# rps18 – Small ribosomal subunit protein bS18c, Arabidopsis thaliana

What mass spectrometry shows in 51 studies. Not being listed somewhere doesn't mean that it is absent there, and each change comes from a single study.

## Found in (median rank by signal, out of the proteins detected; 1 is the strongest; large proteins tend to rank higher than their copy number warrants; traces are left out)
shoot; no. 340 of 5200 (4 studies, 190 to 650)
rosette; no. 530 of 3800 (3 studies, 440 to 600)
seedling; no. 620 of 4100 (14 studies, middle half 510 to 1100)
seedling (Arabidopsis thaliana with Actinacidiphila bryophytorum); no. 490 of 2400 (1 study)
whole plant; no. 760 of 4600 (5 studies, 180 to 880)
seedling (Arabidopsis thaliana with Actinacidiphila cocklensis); no. 610 of 2400 (1 study)
leaf; no. 800 of 2500 (13 studies, middle half 360 to 1200)
seed; no. 1700 of 7800 (1 study)
leaf epidermis (Arabidopsis thaliana with Fusarium graminearum); no. 1600 of 3600 (1 study)
root; no. 2400 of 7300 (2 studies, 380 to 4300)

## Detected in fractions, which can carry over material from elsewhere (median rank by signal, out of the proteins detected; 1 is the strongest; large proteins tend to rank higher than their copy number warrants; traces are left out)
leaf, thylakoid membranes; no. 190 of 1500 (2 studies, 110 to 270)
chloroplasts; no. 330 of 3700 (1 study)
leaf, cell wall; no. 280 of 2300 (1 study)
leaf, membranes; no. 280 of 2000 (2 studies, 270 to 290)
shoot, thylakoids; no. 470 of 2600 (1 study)
seed, monosomes; no. 1600 of 6300 (1 study)
cell suspension culture, soluble fraction; no. 1800 of 6000 (1 study)

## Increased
8 h high light vs normal light — leaves of 5-week-old Arabidopsis thaliana Col-0 plants — 1.7-fold (n=4)
imbibed (48 h) vs after-ripened seeds, monosomal fraction — seeds of Arabidopsis thaliana accession Col-0 — 11-fold (n=3)
clpc1 mutant vs wild type — seedlings of Arabidopsis thaliana Col-0 — 1.9-fold (n=3)
48 h phosphate resupply vs continued phosphate starvation — shoots of Arabidopsis thaliana seedlings — 3-fold (n=4)

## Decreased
iron deficiency vs control — rosette leaves of hydroponically grown Arabidopsis thaliana Col-0 plants — 2.1-fold (n=4)
simultaneous copper and iron deficiency vs control — rosette leaves of hydroponically grown Arabidopsis thaliana Col-0 plants — 3.6-fold (n=4)
Cvi-0 vs Col-0, freshly harvested seeds, monosomal fraction — seeds of Arabidopsis thaliana accession Cvi-0 vs seeds of Arabidopsis thaliana accession Col-0 — quantified only in Col FH mono (n=3)
Cvi-0 vs Col-0, imbibed seeds, polysomal fraction — seeds of Arabidopsis thaliana accession Cvi-0 vs seeds of Arabidopsis thaliana accession Col-0 — 2.6-fold (n=3)
bpg2-2 mutant vs wild type — 3-day-old Arabidopsis thaliana seedlings — 2.5-fold (n=3)
bpg2 mutant with heterozygous uS10c deletion vs wild type — 3-day-old Arabidopsis thaliana seedlings — 6.4-fold (n=3)
150 mM NaCl for 2 days vs untreated, in Col-0 — seedlings of Arabidopsis thaliana Col-0 — 9.7-fold (n=3)
150 mM NaCl for 2 days vs untreated, in bes1-D — seedlings of Arabidopsis thaliana bes1-D mutant — 3.5-fold (n=3)
lincomycin vs untreated, in Col-0 — 6-day-old Arabidopsis thaliana Col-0 seedlings — quantified only in Col-0 control (n=3)
lincomycin vs untreated, in gun1-102 mutant — 6-day-old Arabidopsis thaliana gun1-102 mutant seedlings — quantified only in gun1 control (n=3)
var1-1 mutant vs wild type, under cold stress at 12 °C — whole Arabidopsis thaliana plants — 2.7-fold (n=3)
nitrogen starvation vs control with nitrogen — Arabidopsis thaliana Col-0 plants — 2.5-fold (n=4)
nitrogen starvation vs control with nitrogen, in atg5 knockout — Arabidopsis thaliana plants — 3.7-fold (n=4)
nitrogen starvation vs control with nitrogen, in atg7 knockout — Arabidopsis thaliana plants — 5-fold (n=4)
nitrogen starvation vs control with nitrogen, in atg8 nine-gene mutant — Arabidopsis thaliana plants — 3.3-fold (n=4)

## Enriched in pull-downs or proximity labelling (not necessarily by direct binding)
UV crosslinked vs non-crosslinked oligo(dT) capture — oligo(dT) RNA interactome capture pull-downs from leaves of mature Arabidopsis thaliana Col-0 plants — 2.4-fold (n=4)
ERC1-TurboID pull-down vs TurboID alone — streptavidin pull-downs of biotinylated proteins from Arabidopsis thaliana seedlings expressing TurboID — 6.7-fold (n=3)
TurboID-ROP6 pull-down vs TurboID-YFP alone, both IAA-treated — streptavidin pull-downs from 7-day-old Arabidopsis thaliana seedlings expressing TurboID-Venus-ROP6 vs streptavidin pull-downs from 7-day-old Arabidopsis thaliana seedlings expressing TurboID-YFP — 3.5-fold (n=3)